atpA ATP synthase subunit alpha, Proteus mirabilis

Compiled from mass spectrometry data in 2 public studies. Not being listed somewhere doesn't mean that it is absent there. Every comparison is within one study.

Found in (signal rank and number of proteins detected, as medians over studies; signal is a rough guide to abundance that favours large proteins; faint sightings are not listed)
  biofilm (Proteus mirabilis with Escherichia coli)	#22 of 5300 (1 study)
  biofilm (Proteus mirabilis with Enterococcus faecalis)	#26 of 5000 (1 study)
  biofilm (Proteus mirabilis with Escherichia coli with Enterococcus faecalis)	#35 of 5700 (1 study)
  cultured cells	#28 of 1700 (1 study)